**Homo sapiens Tyrosine-protein phosphatase non-receptor type 3 (PTPN3)**

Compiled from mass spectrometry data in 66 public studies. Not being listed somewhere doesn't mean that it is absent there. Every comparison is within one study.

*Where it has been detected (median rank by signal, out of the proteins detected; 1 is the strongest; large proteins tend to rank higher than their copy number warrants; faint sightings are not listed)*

melanoma cells; no. 2200 of 7400 (1 study)
ovarian tumor; no. 2200 of 6400 (1 study)
bronchial epithelial cells (Homo sapiens with Severe acute respiratory syndrome-related coronavirus); no. 2800 of 5400 (1 study)
bronchial epithelial cells; no. 2900 of 5500 (1 study)
KM12 cells; no. 3200 of 6700 (1 study)
liver; no. 3400 of 6600 (2 studies, 3200 to 3500)
LS180 cells; no. 4300 of 11000 (1 study)
patient-derived tumoroids; no. 3500 of 6600 (1 study)
MCF7 cells; no. 3900 of 7800 (1 study)
GP2d cells; no. 3700 of 6700 (1 study)
A431 cells; no. 4100 of 7900 (1 study)
LS1034 cells; no. 4100 of 7900 (1 study)
metastatic pancreatic ductal adenocarcinoma tumor; no. 3900 of 7000 (1 study)
Panc 10.05 cells; no. 3500 of 5500 (1 study)
glioblastoma; no. 4400 of 8300 (2 studies, 4300 to 4400)
MDA-MB-468 cells; no. 5000 of 11000 (1 study)
N/TERT-1 keratinocytes; no. 4000 of 6900 (1 study)
placenta barrier model; no. 4100 of 7200 (1 study)
KM12L4a cells; no. 3700 of 5600 (1 study)
ovarian clear cell carcinoma cells; no. 4000 of 6100 (1 study)
colorectal tumor; no. 4600 of 8000 (2 studies, 2700 to 6400)
prostate cancer organoids; no. 4300 of 7100 (1 study)
LPS141 cells; no. 4700 of 8200 (1 study)
transplanted colon organoids; no. 4200 of 6700 (1 study)
cultured breast cell line; no. 4400 of 6900 (1 study)
D283 Med cells; no. 5200 of 9600 (1 study)
KYSE-270 cells; no. 4800 of 8300 (1 study)
renal proximal tubular epithelial cells (Homo sapiens with BK polyomavirus); no. 4300 of 6400 (1 study)
HT-29 cells; no. 5200 of 9400 (2 studies, 4800 to 5500)
organotypic epidermis; no. 4400 of 6700 (1 study)
renal proximal tubular epithelial cells; no. 4300 of 6400 (1 study)
LNCaP cells; no. 5100 of 8800 (1 study)
NCI-H2030 cells; no. 4900 of 7900 (1 study)
MCF10A cells; no. 4900 of 7800 (2 studies, 4200 to 5600)
HCT116 cells; no. 5400 of 9600 (2 studies, 5100 to 5700)
HaCaT cells; no. 5300 of 9000 (2 studies, 5200 to 5300)
SK-MEL-28 cells; no. 5800 of 11000 (1 study)
NCI-H660 cells; no. 5500 of 9500 (1 study)
SU.86.86 cells; no. 5000 of 7900 (1 study)
HEK293 cells; no. 5400 of 9200 (3 studies, 4400 to 5800)
NCI-H1975 cells; no. 5100 of 7900 (1 study)
Huh7 cells; no. 6000 of 11000 (1 study)
BT-20 cells; no. 5200 of 8100 (1 study)
SNU-C5 cells; no. 5200 of 8000 (1 study)
SNU-C5 cells (Homo sapiens with Escherichia coli); no. 5500 of 9100 (1 study)
U2OS cells; no. 5500 of 8700 (1 study)
SK-MEL-2 cells; no. 5300 of 8000 (1 study)
RKO cells; no. 5000 of 7300 (1 study)
A549 cells; no. 5700 of 9300 (3 studies, 5100 to 6400)
1321N1 cells; no. 6200 of 11000 (1 study)
PC-3 cells; no. 6100 of 9000 (1 study)
kidney tubular epithelial cells; no. 6200 of 9200 (1 study)
A549 cells (Homo sapiens with Influenza A virus); no. 6000 of 8800 (2 studies, 6000 to 6100)
prostate cancer cells; no. 6500 of 9600 (1 study)
HEK293T cells; no. 6600 of 9800 (2 studies, 6500 to 6700)

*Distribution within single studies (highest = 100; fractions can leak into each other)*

upper aerodigestive tract cancer cell lines 100, endometrium cancer cell lines 96, esophagus cancer cell lines 94, biliary tract cancer cell lines 89, down to bone cancer cell lines 35
SK-BR-3 cells 100, HCC70 cells 74, HCC1954 cells 66, HCC1187 cells 57, down to BT-549 cells 42
SUM185PE cells 100, HCC2157 cells 86, MDA-MB-468 cells 75, HCC1599 cells 72, down to BT-549 cells 51
CCRF-HSB-2 cells 100, MOLT-4 cells 73, BE-13 cells 73, ALL-SIL cells 53, down to KARPAS-45 cells 6
MCF7 cells 100, A431 cells 91, LPS141 cells 68, NCI-H2030 cells 55, down to SK-MEL-2 cells 46

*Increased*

DZNep vs vehicle, mock-infected — primary normal human bronchial epithelial cells (NHBE) grown in culture — 1.9x (n=6)
DZNep vs vehicle, SARS-CoV-2 infected — primary normal human bronchial epithelial cells (NHBE) grown in culture — 1.7x (n=6)
day 1 vs day 0 of neuronal differentiation — H9 human embryonic stem cells differentiating into induced neurons by NGN2 induction — 1.3x (n=2)
day 4 vs day 0 of neuronal differentiation — H9 human embryonic stem cells differentiating into induced neurons by NGN2 induction — 2.6x (n=2)
day 6 vs day 0 of neuronal differentiation — H9 human embryonic stem cells differentiating into induced neurons by NGN2 induction — 2.2x (n=2)
day 8 vs day 0 of neuronal differentiation — H9 human embryonic stem cells differentiating into induced neurons by NGN2 induction — 1.4x (n=2); this study has 2 more such comparisons

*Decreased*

term vs second trimester gestation — extracellular vesicles isolated from human amniotic fluid — 1.7x (n=6)
E326K GCase overexpression vs empty vector — human Flp-In T-REx HEK293 cells inducibly expressing V5-FLAG-tagged GCase or empty vector — 1.4x (n=2)
Torin2 (24 h) vs DMSO — human HMC3 microglial cells — 2.6x (n=3)
lesional vs non-lesional skin of psoriasis patients — laser-microdissected inner epidermis (excluding stratum corneum) of human skin biopsies — 1.8x (n=8)
lesional psoriasis skin vs healthy control skin — laser-microdissected inner epidermis (excluding stratum corneum) of human skin biopsies — 1.9x (n=8)
long-term estrogen-deprived (LTED) vs parental, both serum-starved and unstimulated — human MCF7 breast cancer cells — 2.4x (n=3)
500 nM decitabine vs untreated — human SKOV3-IP1 ovarian cancer cells — quantified only in control (n=3)

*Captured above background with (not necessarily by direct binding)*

wild-type KRAS PhastID pull-down vs no-bait control — PhastID proximity-labeling streptavidin pull-downs from human A549 cells — 42x (n=3)
KRAS G12C PhastID pull-down vs no-bait control — PhastID proximity-labeling streptavidin pull-downs from human A549 cells — 75x (n=3)
KRAS G12D PhastID pull-down vs no-bait control — PhastID proximity-labeling streptavidin pull-downs from human A549 cells — 36x (n=3)
KRAS G12V PhastID pull-down vs no-bait control — PhastID proximity-labeling streptavidin pull-downs from human A549 cells — 18x (n=3)
CD9-TurboID vs cytosolic TurboID, 30 min biotin — streptavidin pull-downs of biotinylated proteins from CD9-knockout human A549 lung epithelial cells — quantified only in CD9 uninfected 30 min (n=3)
CD9-TurboID vs cytosolic TurboID, 60 min biotin — streptavidin pull-downs of biotinylated proteins from CD9-knockout human A549 lung epithelial cells — quantified only in CD9 uninfected 60 min (n=3)
CD9-TurboID vs cytosolic TurboID, 240 min biotin — streptavidin pull-downs of biotinylated proteins from CD9-knockout human A549 lung epithelial cells — quantified only in CD9 uninfected 240 min (n=3)
LYN-miniTurbo pull-down vs GFP-miniTurbo, both DMSO — streptavidin pull-downs of miniTurbo proximity labelling in human Flp-In T-REx 293 cells — 4.2x (n=3)
miniTurbo-CSNK1G1 (30 min biotin) vs miniTurbo-V5 alone (60 min biotin) — streptavidin pull-downs from human HEK293T cells — quantified only in CK1γ1 bait (n=3)

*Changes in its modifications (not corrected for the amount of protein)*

S322 phosphorylation (P26045): 10% serum (10 min) vs untreated — human ML-1 cells — 6.2x lower (n=4)
S335 phosphorylation (P26045): 10% serum (10 min) vs untreated — human HaCaT cells — 8.7x higher (n=4)
S357 phosphorylation (P26045): SARS-CoV-2 infection (24 h) vs mock — human A549-ACE2 cells — 2.1x higher (n=3)
S357 phosphorylation (P26045): 10% serum (10 min) vs untreated — human BT-474 cells — 1.7x higher (n=4)
S357 phosphorylation (P26045): 10% serum (10 min) vs untreated — human cardiac myocytes (HCM) in culture — 2x lower (n=4)
S357 phosphorylation (P26045): 10% serum (10 min) vs untreated — human DLD-1 cells — 2.3x higher (n=4)
S357 phosphorylation (P26045): 10% serum (10 min) vs untreated — human HaCaT cells — 2.3x higher (n=4)
S357 phosphorylation (P26045): glucagon vs vehicle — human hepatocellular carcinoma cells, phosphopeptide-enriched — 2.4x higher (n=4)
S357 phosphorylation (P26045): 10% serum (10 min) vs untreated — human ML-1 cells — 1.7x lower (n=4)
S357 phosphorylation (P26045): cisplatin for 24 h vs untreated, V5 control cells — human OVCAR5 ovarian cancer cells — 1.9x higher (n=4)
S357 phosphorylation (P26045): vvDD-IL2 vaccinia virus infection vs mock — human PANC-1 pancreatic carcinoma cells — 1.5x lower (n=4)
S357 phosphorylation (P26045): trametinib (1 µM, 2 h) vs DMSO — human WM239a melanoma cells stably expressing BRAF V600E — 3.7x lower (n=4)
S359 phosphorylation (P26045): SARS-CoV-2 infection (24 h) vs mock — human A549-ACE2 cells — 1.7x higher (n=3)
S359 phosphorylation (P26045): 10% serum (10 min) vs untreated — human cardiac myocytes (HCM) in culture — 1.6x lower (n=4)
S359 phosphorylation (P26045): MRTX1257 (24 h) vs DMSO — human NCI-H358 lung cancer cells — 1.4x higher (n=4)
S359 phosphorylation (P26045): Salmonella infection (30 min) vs uninfected — human HCT116 cells — 1.5x higher (n=3)
S359 phosphorylation (P26045): 10% serum (10 min) vs untreated — human ML-1 cells — 1.6x lower (n=4)
S359 phosphorylation (P26045): cisplatin for 24 h vs untreated, V5-CT45 cells — human OVCAR5 ovarian cancer cells — 1.8x higher (n=4)
S359 phosphorylation (P26045): vvDD-IL2 vaccinia virus infection vs mock — human PANC-1 pancreatic carcinoma cells — 1.4x lower (n=4)
S367 phosphorylation (P26045): 10% serum (10 min) vs untreated — human HaCaT cells — 2.2x higher (n=4)
S367 phosphorylation (P26045): 10% serum (10 min) vs untreated — human MIA PaCa-2 cells — 8.7x higher (n=4)
S370 phosphorylation (P26045): 10% serum (10 min) vs untreated — human MIA PaCa-2 cells — 6.8x higher (n=4)
S372 phosphorylation (P26045): 10% serum (10 min) vs untreated — human BT-474 cells — 3.4x lower (n=4)
S372 phosphorylation (P26045): 10% serum (10 min) vs untreated — human HaCaT cells — 9x higher (n=4)
S372 phosphorylation (P26045): 10% serum (10 min) vs untreated — human ML-1 cells — 12x lower (n=4)
S425 phosphorylation (P26045): MRTX1257 (24 h) vs DMSO — human NCI-H358 lung cancer cells — 1.4x higher (n=4)
S425 phosphorylation (P26045): cisplatin for 24 h vs untreated, V5 control cells — human OVCAR5 ovarian cancer cells — 1.8x higher (n=4)
S425 phosphorylation (P26045): cisplatin for 24 h vs untreated, V5-CT45 cells — human OVCAR5 ovarian cancer cells — 1.7x higher (n=4)
S425 phosphorylation (P26045): okadaic acid vs untreated — human retinal pigment epithelial cells — 1.7x lower (n=3)
S441 phosphorylation (P26045): 10% serum (10 min) vs untreated — human HaCaT cells — 31x higher (n=4)
S489 phosphorylation (P26045): MRTX1257 (24 h) vs DMSO — human SW837 colorectal cancer cells — 1.4x lower (n=4)
T376 phosphorylation (P26045): 10% serum (10 min) vs untreated — human BT-474 cells — 4.1x lower (n=4)
T376 phosphorylation (P26045): 10% serum (10 min) vs untreated — human ML-1 cells — 5.5x lower (n=4)
T490 phosphorylation (P26045): MRTX1257 (24 h) vs DMSO — human NCI-H358 lung cancer cells — 1.3x lower (n=4)